## BRMS1 like transcriptional repressor (Brms1l) in Rattus norvegicus

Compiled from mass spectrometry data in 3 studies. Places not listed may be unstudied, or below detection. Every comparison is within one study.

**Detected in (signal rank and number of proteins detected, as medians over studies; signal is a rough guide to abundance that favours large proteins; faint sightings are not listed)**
  R28 cells: rank 2800 of 4200 (1 study)
  INS-1E cells: rank 5000 of 10000 (1 study)
  neurointermediate lobe of pituitary: rank 5100 of 7800 (1 study)

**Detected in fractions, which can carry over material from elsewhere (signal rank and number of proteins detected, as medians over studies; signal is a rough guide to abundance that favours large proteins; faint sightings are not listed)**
  INS-1E cells, nucleus: rank 2300 of 9300 (1 study)

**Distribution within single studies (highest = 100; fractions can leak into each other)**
  fractions of INS-1E cells: nucleus 100, membranes 62, whole 24

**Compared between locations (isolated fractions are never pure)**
  membrane fraction vs total lysate [Rattus norvegicus INS-1E cells]: 2x higher (n=3)
  nucleus vs total lysate [Rattus norvegicus INS-1E cells]: 3.8x higher (n=3)